PA4715 Probable aminotransferase in Pseudomonas aeruginosa

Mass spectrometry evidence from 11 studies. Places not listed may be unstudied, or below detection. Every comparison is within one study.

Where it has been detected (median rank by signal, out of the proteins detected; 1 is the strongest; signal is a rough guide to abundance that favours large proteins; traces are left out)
cultured cells (Pseudomonas aeruginosa with Pseudomonas phage WCHPA-P1) [#750 of 3400 (1 study)]
cultured cells (Pseudomonas aeruginosa with Pseudomonas phage phiKZ) [#710 of 3000 (2 studies, 570 to 840)]
cultured cells [#990 of 2800 (9 studies, middle half 790 to 1100)]
intracellular in epithelial cells (Pseudomonas aeruginosa with Homo sapiens) [#1500 of 4200 (1 study)]

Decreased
oxaborole-resistant mutant 5 vs wild type [Pseudomonas aeruginosa cultured in LB medium to early stationary phase]: 2.9-fold (n=4)
oxaborole-resistant mutant 7 vs wild type [Pseudomonas aeruginosa cultured in LB medium to early stationary phase]: 2.6-fold (n=4)
oxaborole-resistant mutant 10 vs wild type [Pseudomonas aeruginosa cultured in LB medium to early stationary phase]: 2.5-fold (n=4)
oxaborole-resistant mutant 11 vs wild type [Pseudomonas aeruginosa cultured in LB medium to early stationary phase]: 2.8-fold (n=4)